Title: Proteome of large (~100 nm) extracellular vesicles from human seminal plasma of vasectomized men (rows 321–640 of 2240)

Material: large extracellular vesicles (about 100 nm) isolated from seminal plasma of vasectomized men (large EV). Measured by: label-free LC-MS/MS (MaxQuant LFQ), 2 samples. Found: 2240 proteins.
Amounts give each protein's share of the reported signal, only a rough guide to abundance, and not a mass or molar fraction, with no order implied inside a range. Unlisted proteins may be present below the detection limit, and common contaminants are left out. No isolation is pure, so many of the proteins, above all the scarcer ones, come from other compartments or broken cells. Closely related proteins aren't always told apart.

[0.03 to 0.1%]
Gene	Protein	Usual location
ABI1	Abl interactor 1	cytoplasm and nucleus
ACP1	Low molecular weight phosphotyrosine protein phosphatase	cytoplasm
ACTN1	Alpha-actinin-1	cytoplasm and cytoskeleton
ACTR1A	Alpha-centractin	cytoplasm and cytoskeleton
AKAP7	A-kinase anchor protein 7 isoforms alpha and beta	lateral cell membrane and apical cell membrane
ANXA7	Annexin A7	
APEH	Acylamino-acid-releasing enzyme	cytoplasm
APPL1	DCC-interacting protein 13-alpha	early endosome membrane and nucleus
ARHGAP6	Rho GTPase-activating protein 6	cytoplasm
ATP6V0A1	V-type proton ATPase 116 kDa subunit a 1	cytoplasmic vesicle and clathrin-coated vesicle membrane
BANF1	Barrier-to-autointegration factor	nucleus and chromosome
BRK1	Protein BRICK1	cytoplasm and cytoskeleton
CAMK2D	Calcium/calmodulin-dependent protein kinase type II subunit delta	cell membrane and sarcolemma
CAPN5	Calpain-5	
CAPNS1	Calpain small subunit 1	cytoplasm and cell membrane
CAPZA2	F-actin-capping protein subunit alpha-2	
CBR3	Carbonyl reductase [NADPH] 3	cytoplasm
CCT4	T-complex protein 1 subunit delta	cytoplasm and melanosome
CCT7	T-complex protein 1 subunit eta	cytoplasm
CDC37	Hsp90 co-chaperone Cdc37	cytoplasm
CHMP1B	Charged multivesicular body protein 1b	cytoplasm and cytosol
CHMP6	Charged multivesicular body protein 6	endomembrane system and endosome membrane
CIB1	Calcium and integrin-binding protein 1	membrane and cell membrane
CLIP1	CAP-Gly domain-containing linker protein 1	cytoplasm and cytoskeleton
CMBL	Carboxymethylenebutenolidase homolog	cytoplasm and cytosol
CRIP2	Cysteine-rich protein 2	
CRYL1	Lambda-crystallin homolog	cytoplasm
CSRP1	Cysteine and glycine-rich protein 1	nucleus
CUTA	Protein CutA	
DCTN1	Dynactin subunit 1	cytoplasm and cytoskeleton
DDI2	Protein DDI1 homolog 2	cytoplasm and cytosol
DMXL1	DmX-like protein 1	
DNAJA1	DnaJ homolog subfamily A member 1	membrane and cytoplasm
DNAJB1	DnaJ homolog subfamily B member 1	cytoplasm and nucleus
DNPH1	5-hydroxymethyl-dUMP N-hydrolase	cytoplasm and nucleus
DPP3	Dipeptidyl peptidase 3	cytoplasm and cytosol
DPP4	Dipeptidyl peptidase 4	secreted and cell membrane
DPYSL3	Dihydropyrimidinase-related protein 3	cytoplasm and cell projection
DYNC1I2	Cytoplasmic dynein 1 intermediate chain 2	cytoplasm and cytoskeleton
EIF4A1	Eukaryotic initiation factor 4A-I	cytoplasm and perinuclear region
EML2	Echinoderm microtubule-associated protein-like 2	cytoplasm and cytoskeleton
EPS8L2	Epidermal growth factor receptor kinase substrate 8-like protein 2	cytoplasm and cell projection
FKBP5	Peptidyl-prolyl cis-trans isomerase FKBP5	cytoplasm and nucleus
GCLC	Glutamate--cysteine ligase catalytic subunit	
GFPT1	Glutamine--fructose-6-phosphate aminotransferase [isomerizing] 1	
GFUS	GDP-L-fucose synthase	
GLRX	Glutaredoxin-1	cytoplasm
GMPPB	Mannose-1-phosphate guanylyltransferase catalytic subunit beta	cytoplasm
GMPR	GMP reductase 1	
GNG12	Guanine nucleotide-binding protein G(I)/G(S)/G(O) subunit gamma-12	cell membrane
GOT1	Aspartate aminotransferase, cytoplasmic	cytoplasm
GP2	Pancreatic secretory granule membrane major glycoprotein GP2	zymogen granule membrane and secreted
GPD1L	Glycerol-3-phosphate dehydrogenase 1-like protein	cytoplasm
GSN	Gelsolin	cytoplasm and cytoskeleton
GSPT1	Eukaryotic peptide chain release factor GTP-binding subunit ERF3A	
GSTO1	Glutathione S-transferase omega-1	cytoplasm and cytosol
HDLBP	Vigilin	cytoplasm and nucleus
HGD	Homogentisate 1,2-dioxygenase	
HINT3	Adenosine 5'-monophosphoramidase HINT3	cytoplasm and nucleus
HNMT	Histamine N-methyltransferase	cytoplasm
HOOK1	Protein Hook homolog 1	cytoplasm and cytoskeleton
HSPH1	Heat shock protein 105 kDa	cytoplasm
IST1	IST1 homolog	
ITFG1	T-cell immunomodulatory protein	secreted and membrane
KLC1	Kinesin light chain 1	cell projection and growth cone
KRAS	GTPase KRas	cell membrane and endomembrane system
KRT18	Keratin, type I cytoskeletal 18	nucleus and cytoplasm
KRT8	Keratin, type II cytoskeletal 8	cytoplasm and nucleus
LAMTOR1	Ragulator complex protein LAMTOR1	lysosome and late endosome membrane
LAMTOR5	Ragulator complex protein LAMTOR5	lysosome and cytoplasm
LIN7C	Protein lin-7 homolog C	cell membrane and basolateral cell membrane
LPL	Lipoprotein lipase	cell membrane and secreted
LRRC47	Leucine-rich repeat-containing protein 47	
LTA4H	Leukotriene A-4 hydrolase	cytoplasm
LTF	Lactotransferrin	secreted and cytoplasmic granule
MADD	MAP kinase-activating death domain protein	cell membrane and cytoplasm
MAP2K2	Dual specificity mitogen-activated protein kinase kinase 2	cytoplasm and membrane
MAPK1	Mitogen-activated protein kinase 1	cytoplasm and cytoskeleton
MAT2B	Methionine adenosyltransferase 2 subunit beta	
MPI	Mannose-6-phosphate isomerase	cytoplasm
MPST	3-mercaptopyruvate sulfurtransferase	cytoplasm and mitochondrion
MTAP	S-methyl-5'-thioadenosine phosphorylase	cytoplasm and nucleus
MYH14	Myosin-14	
MYO1C	Unconventional myosin-Ic	cytoplasm and nucleus
MYO6	Unconventional myosin-VI	Golgi and nucleus
NAP1L4	Nucleosome assembly protein 1-like 4	nucleus and cytoplasm
NDRG3	Protein NDRG3	
NEDD8	Ubiquitin-like protein NEDD8	nucleus
NHSL3	NHS-like protein 3	
NOL3	Nucleolar protein 3	nucleus and nucleolus
NUDC	Nuclear migration protein nudC	cytoplasm and cytoskeleton
NUDT4	Diphosphoinositol polyphosphate phosphohydrolase 2	cytoplasm
OPLAH	5-oxoprolinase	cytoplasm and cytosol
OSBP	Oxysterol-binding protein 1	cytoplasm and cytosol
OTUB1	Ubiquitin thioesterase OTUB1	cytoplasm
PABPC1	Polyadenylate-binding protein 1	cytoplasm and stress granule
PAICS	Bifunctional phosphoribosylaminoimidazole carboxylase/phosphoribosylaminoimidazole succinocarboxamide synthetase	
PAK2	Serine/threonine-protein kinase PAK 2	cytoplasm and nucleus
PALS1	Protein PALS1	Golgi and cell membrane
PATJ	InaD-like protein	cell junction and tight junction
PDXK	Pyridoxal kinase	cytoplasm and cytosol
PFKL	ATP-dependent 6-phosphofructokinase, liver type	cytoplasm
PIN1	Peptidyl-prolyl cis-trans isomerase NIMA-interacting 1	nucleus and cytoplasm
PM20D2	Xaa-Arg dipeptidase	
PPA1	Inorganic pyrophosphatase	cytoplasm
PPM1A	Protein phosphatase 1A	nucleus and cytoplasm
PPM1H	Protein phosphatase 1H	nucleus and cytoplasm
PPP2CA	Serine/threonine-protein phosphatase 2A catalytic subunit alpha isoform	cytoplasm and nucleus
PRKAR2B	cAMP-dependent protein kinase type II-beta regulatory subunit	cytoplasm and cell membrane
PRKCD	Protein kinase C delta type	cytoplasm and perinuclear region
PRKG2	cGMP-dependent protein kinase 2	apical cell membrane
PSMA2	Proteasome subunit alpha type-2	cytoplasm and nucleus
PSMA5	Proteasome subunit alpha type-5	cytoplasm and nucleus
PSMC2	26S proteasome regulatory subunit 7	cytoplasm
PSMC3	26S proteasome regulatory subunit 6A	cytoplasm and nucleus
PTGES3	Prostaglandin E synthase 3	cytoplasm
PTRHD1	Putative peptidyl-tRNA hydrolase PTRHD1	
PTTG1IP	Pituitary tumor-transforming gene 1 protein-interacting protein	membrane and cytoplasm
RAB5B	Ras-related protein Rab-5B	cell membrane and early endosome membrane
RAD23B	UV excision repair protein RAD23 homolog B	nucleus and cytoplasm
RAN	GTP-binding nuclear protein Ran	nucleus and cytoplasm
RFFL	E3 ubiquitin-protein ligase rififylin	cytoplasm and cytosol
RHOG	Rho-related GTP-binding protein RhoG	cell membrane
RPS6	Small ribosomal subunit protein eS6	cytoplasm and nucleus
RPS8	Small ribosomal subunit protein eS8	cytoplasm and membrane
RTCB	RNA-splicing ligase RtcB homolog	nucleus and cytoplasm
SCRN1	Secernin-1	cytoplasm
SDCBP	Syntenin-1	cell junction and focal adhesion
SH3BGRL3	SH3 domain-binding glutamic acid-rich-like protein 3	cytoplasm and cytosol
SNX2	Sorting nexin-2	early endosome membrane and cell projection
SNX6	Sorting nexin-6	early endosome and early endosome membrane
SNX9	Sorting nexin-9	cytoplasmic vesicle membrane and cell membrane
SRC	Proto-oncogene tyrosine-protein kinase Src	cell membrane and mitochondrion
SRI	Sorcin	cytoplasm and sarcoplasmic reticulum membrane
STAMBP	STAM-binding protein	nucleus and membrane
STAT3	Signal transducer and activator of transcription 3	cytoplasm and nucleus
STK39	STE20/SPS1-related proline-alanine-rich protein kinase	cytoplasm and nucleus
STX3	Syntaxin-3	apical cell membrane and nucleus
TIMP1	Metalloproteinase inhibitor 1	secreted
TOM1L1	TOM1-like protein 1	Golgi and endosome membrane
TSPAN1	Tetraspanin-1	cell membrane and lysosome
TTLL12	Tubulin--tyrosine ligase-like protein 12	cytoplasm and midbody
TUBA4A	Tubulin alpha-4A chain	cytoplasm and cytoskeleton
TXNL1	Thioredoxin-like protein 1	cytoplasm and nucleus
UBE2N	Ubiquitin-conjugating enzyme E2 N	nucleus and cytoplasm
UBE2V1	Ubiquitin-conjugating enzyme E2 variant 1	nucleus
UBE2V2	Ubiquitin-conjugating enzyme E2 variant 2	
UBXN6	UBX domain-containing protein 6	cytoplasm and cytosol
UCHL1	Ubiquitin carboxyl-terminal hydrolase isozyme L1	cytoplasm and endoplasmic reticulum
VAMP2	Vesicle-associated membrane protein 2	cytoplasmic vesicle and secretory vesicle
VAMP3	Vesicle-associated membrane protein 3	early endosome membrane and recycling endosome membrane
VASP	Vasodilator-stimulated phosphoprotein	cytoplasm and cytoskeleton
VPS4A	Vacuolar protein sorting-associated protein 4A	late endosome membrane and midbody
VPS4B	Vacuolar protein sorting-associated protein 4B	late endosome membrane
VTA1	Vacuolar protein sorting-associated protein VTA1 homolog	cytoplasm and endosome membrane
WARS1	Tryptophan--tRNA ligase, cytoplasmic	cytoplasm

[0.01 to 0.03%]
Gene name	Protein name	Usual location
ACE	Angiotensin-converting enzyme	cell membrane and cytoplasm
ACO1	Cytoplasmic aconitate hydratase	cytoplasm and cytosol
ACTB	Actin beta	
ACTR2	Actin-related protein 2	cytoplasm and cytoskeleton
ACY1	Aminoacylase-1	cytoplasm
ADSS2	Adenylosuccinate synthetase isozyme 2	cytoplasm and mitochondrion
AGRN	Agrin	secreted and extracellular space
AHCYL1	S-adenosylhomocysteine hydrolase-like protein 1	endoplasmic reticulum and cytoplasm
ALAD	Delta-aminolevulinic acid dehydratase	cytoplasm and cytosol
ANO7	Anoctamin-7	cell membrane and cell junction
ARCN1	Coatomer subunit delta	cytoplasm and Golgi
ARFGAP3	ADP-ribosylation factor GTPase-activating protein 3	cytoplasm and Golgi
ARL3	ADP-ribosylation factor-like protein 3	Golgi and cytoplasm
ASMTL	Probable bifunctional dTTP/UTP pyrophosphatase/methyltransferase protein	
ASRGL1	Isoaspartyl peptidase/L-asparaginase	cytoplasm
ATP6V1D	V-type proton ATPase subunit D	membrane and cytoplasmic vesicle
ATP8A1	Phospholipid-transporting ATPase IA	cytoplasmic vesicle and secretory vesicle
B2M	Beta-2-microglobulin	secreted and cell surface
BOLA2	BolA-like protein 2	cytoplasm and nucleus
BPNT1	3'(2'),5'-bisphosphate nucleotidase 1	
C9orf152	Uncharacterized protein C9orf152	
CACYBP	Calcyclin-binding protein	nucleus and cytoplasm
CADPS2	Calcium-dependent secretion activator 2	cytoplasmic vesicle membrane and synapse
CAND1	Cullin-associated NEDD8-dissociated protein 1	cytoplasm and nucleus
CD151	CD151 antigen	cell membrane
CHMP1A	Charged multivesicular body protein 1a	cytoplasm and endosome membrane
CHMP2A	Charged multivesicular body protein 2a	late endosome membrane and nucleus
CHMP2B	Charged multivesicular body protein 2b	cytoplasm and cytosol
CHMP3	Charged multivesicular body protein 3	cytoplasm and cytosol
CHMP4A	Charged multivesicular body protein 4a	cytoplasmic vesicle membrane and late endosome membrane
CLTA	Clathrin light chain A	cytoplasmic vesicle membrane and membrane
COPA	Coatomer subunit alpha	cytoplasm and Golgi
COTL1	Coactosin-like protein	cytoplasm and cytoskeleton
CPNE3	Copine-3	nucleus and cytoplasm
CPZ	Carboxypeptidase Z	secreted and extracellular space
CRABP2	Cellular retinoic acid-binding protein 2	cytoplasm and endoplasmic reticulum
CRYAB	Alpha-crystallin B chain	cytoplasm and nucleus
CTSG	Cathepsin G	cell membrane and cytoplasmic granule
CYFIP1	Cytoplasmic FMR1-interacting protein 1	cytoplasm and perinuclear region
DNAJA2	DnaJ homolog subfamily A member 2	membrane
DNPEP	Aspartyl aminopeptidase	cytoplasm
EEA1	Early endosome antigen 1	cytoplasm and early endosome membrane
EEF1D	Elongation factor 1-delta	nucleus
EFHD2	EF-hand domain-containing protein D2	membrane raft
EIF1	Eukaryotic translation initiation factor 1	cytoplasm
EIF4G1	Eukaryotic translation initiation factor 4 gamma 1	cytoplasm and nucleus
EIF4H	Eukaryotic translation initiation factor 4H	cytoplasm and perinuclear region
ELOC	Elongin-C	nucleus
ENOPH1	Enolase-phosphatase E1	cytoplasm and nucleus
EXOC7	Exocyst complex component 7	cytoplasm and cytosol
EXPH5	Exophilin-5	
FAM114A1	Protein NOXP20	cytoplasm
FDPS	Farnesyl pyrophosphate synthase	cytoplasm
FKBP15	FK506-binding protein 15	cytoplasm and cell projection
FLOT1	Flotillin-1	cell membrane and endosome
GALE	UDP-glucose 4-epimerase	
GALK1	Galactokinase	
GARS1	Glycine--tRNA ligase	cytoplasm and cell projection
GGCT	Gamma-glutamylcyclotransferase	
GMFB	Glia maturation factor beta	
GMPPA	Mannose-1-phosphate guanylyltransferase regulatory subunit alpha	cytoplasm
GMPR2	GMP reductase 2	
GNG10	Guanine nucleotide-binding protein G(I)/G(S)/G(O) subunit gamma-10	cell membrane
GNMT	Glycine N-methyltransferase	cytoplasm
GSR	Glutathione reductase, mitochondrial	mitochondrion and cytoplasm
GSTM2	Glutathione S-transferase Mu 2	cytoplasm
GSTZ1	Maleylacetoacetate isomerase	cytoplasm
H3C15	Histone H3.2	nucleus and chromosome
HAGH	Hydroxyacylglutathione hydrolase, mitochondrial	mitochondrion and cytoplasm
HGS	Hepatocyte growth factor-regulated tyrosine kinase substrate	cytoplasm and early endosome membrane
HID1	Protein HID1	cytoplasm and Golgi
HTATIP2	Protein HTATIP2	cytoplasm
JPT2	Jupiter microtubule associated homolog 2	cytoplasm and nucleus
KPNB1	Importin subunit beta-1	cytoplasm and nucleus
LASP1	LIM and SH3 domain protein 1	cytoplasm and cell cortex
LGALS1	Galectin-1	secreted and extracellular space
LGALS3BP	Galectin-3-binding protein	secreted and extracellular space
LRRFIP1	Leucine-rich repeat flightless-interacting protein 1	nucleus and cytoplasm
LYPLA1	Acyl-protein thioesterase 1	cytoplasm and cell membrane
MARCKSL1	MARCKS-related protein	cytoplasm and cytoskeleton
MAT2A	S-adenosylmethionine synthase isoform type-2	
METAP1	Methionine aminopeptidase 1	cytoplasm
MT1G	Metallothionein-1G	
MYH10	Myosin-10	cell projection and lamellipodium
NAPRT	Nicotinate phosphoribosyltransferase	cytoplasm and cytosol
NEDD4L	E3 ubiquitin-protein ligase NEDD4-like	cytoplasm and Golgi
NHERF2	Na(+)/H(+) exchange regulatory cofactor NHE-RF2	endomembrane system and nucleus
NSFL1C	NSFL1 cofactor p47	nucleus and Golgi
NUTF2	Nuclear transport factor 2	cytoplasm and cytosol
OLA1	Obg-like ATPase 1	cytoplasm and nucleus
ORM1	Alpha-1-acid glycoprotein 1	secreted
OSTF1	Osteoclast-stimulating factor 1	cytoplasm
PACSIN3	Protein kinase C and casein kinase substrate in neurons protein 3	cytoplasm and cell membrane
PAFAH1B1	Platelet-activating factor acetylhydrolase IB subunit beta	cytoplasm and cytoskeleton
PAFAH1B3	Platelet-activating factor acetylhydrolase IB subunit alpha1	cytoplasm
PCBP2/PCBP3	Poly(rC)-binding protein 2	nucleus and cytoplasm
PCYT2	Ethanolamine-phosphate cytidylyltransferase	
PEA15	Astrocytic phosphoprotein PEA-15	cytoplasm
PEPD	Xaa-Pro dipeptidase	
PFDN2	Prefoldin subunit 2	nucleus and cytoplasm
PGM1	Phosphoglucomutase-1	cytoplasm
PIP4K2C	Phosphatidylinositol 5-phosphate 4-kinase type-2 gamma	endoplasmic reticulum and cytoplasm
PITPNA	Phosphatidylinositol transfer protein alpha isoform	cytoplasm and nucleus
PMVK	Phosphomevalonate kinase	cytoplasm and cytosol
PNPO	Pyridoxine-5'-phosphate oxidase	
PPP1CB	Serine/threonine-protein phosphatase PP1-beta catalytic subunit	cytoplasm and nucleus
PPP2R2A	Serine/threonine-protein phosphatase 2A 55 kDa regulatory subunit B alpha isoform	
PRKAR1A	cAMP-dependent protein kinase type I-alpha regulatory subunit	cell membrane
PSAT1	Phosphoserine aminotransferase	
PSMB6	Proteasome subunit beta type-6	cytoplasm and nucleus
PSMC1	26S proteasome regulatory subunit 4	cytoplasm and nucleus
PSMC4	26S proteasome regulatory subunit 6B	cytoplasm and nucleus
PSMC5	26S proteasome regulatory subunit 8	cytoplasm and nucleus
PSMC6	26S proteasome regulatory subunit 10B	cytoplasm and nucleus
PTPA	Serine/threonine-protein phosphatase 2A activator	cytoplasm and nucleus
PTPRS	Receptor-type tyrosine-protein phosphatase S	cell membrane and cell projection
PURA	Transcriptional activator protein Pur-alpha	nucleus
RAB18	Ras-related protein Rab-18	endoplasmic reticulum and Golgi
RAB21	Ras-related protein Rab-21	endoplasmic reticulum and Golgi
RANBP1	Ran-specific GTPase-activating protein	
ROCK1	Rho-associated protein kinase 1	cytoplasm and cytoskeleton
RPLP1	Large ribosomal subunit protein P1	
RPS11	Small ribosomal subunit protein uS17	cytoplasm and nucleus
RPS19	Small ribosomal subunit protein eS19	cytoplasm and nucleus
RPS20	Small ribosomal subunit protein uS10	cytoplasm
RRAS	Ras-related protein R-Ras	cell membrane
SARS1	Serine--tRNA ligase, cytoplasmic	cytoplasm and nucleus
SELENBP1	Methanethiol oxidase	nucleus and cytoplasm
SEPTIN2	Septin-2	cytoplasm and cytoskeleton
SH3BGRL	Adapter SH3BGRL	cytoplasm and cytosol
SH3GL1	Endophilin-A2	cytoplasm and early endosome membrane
SH3GLB2	Endophilin-B2	cytoplasm
SNX1	Sorting nexin-1	endosome membrane and Golgi
SNX5	Sorting nexin-5	endosome and early endosome
SPR	Sepiapterin reductase	cytoplasm
STAT1	Signal transducer and activator of transcription 1-alpha/beta	cytoplasm and nucleus
STX12	Syntaxin-12	endosome membrane and Golgi
STXBP5	Syntaxin-binding protein 5	cytoplasm and cell membrane
SULT2B1	Sulfotransferase 2B1	cytoplasm and cytosol
SVIP	Small VCP/p97-interacting protein	membrane and smooth endoplasmic reticulum membrane
TACC1	Transforming acidic coiled-coil-containing protein 1	cytoplasm and nucleus
TAOK3	Serine/threonine-protein kinase TAO3	cytoplasm and cell membrane
TARS1	Threonine--tRNA ligase 1, cytoplasmic	cytoplasm
TBC1D4	TBC1 domain family member 4	cytoplasm
TECPR1	Tectonin beta-propeller repeat-containing protein 1	cytoplasmic vesicle and autophagosome membrane
TES	Testin	cytoplasm and cell junction
TMC5	Transmembrane channel-like protein 5	membrane
TMSB10	Thymosin beta-10	cytoplasm and cytoskeleton
TMSB4X	Thymosin beta-4	cytoplasm and cytoskeleton
TPD52L2	Tumor protein D54	
TPM3	Tropomyosin 3	
TRIM25	E3 ubiquitin/ISG15 ligase TRIM25	cytoplasm and stress granule
TSPAN6	Tetraspanin-6	membrane
TTC38	Tetratricopeptide repeat protein 38	
TUBA1C	Tubulin alpha-1C chain	cytoplasm and cytoskeleton
TUBB2A	Tubulin beta-2A chain	cytoplasm and cytoskeleton
TWF1	Twinfilin-1	cytoplasm and cytoskeleton
UCHL3	Ubiquitin carboxyl-terminal hydrolase isozyme L3	cytoplasm
UGP2	UTP--glucose-1-phosphate uridylyltransferase	cytoplasm
WASF2	Actin-binding protein WASF2	cytoplasm and cytoskeleton
WASHC2A	WASH complex subunit 2A	early endosome membrane and cell membrane
YARS1	Tyrosine--tRNA ligase, cytoplasmic	cytoplasm and nucleus
YWHAH	14-3-3 protein eta	
ZC3HAV1	Zinc finger CCCH-type antiviral protein 1	cytoplasm and nucleus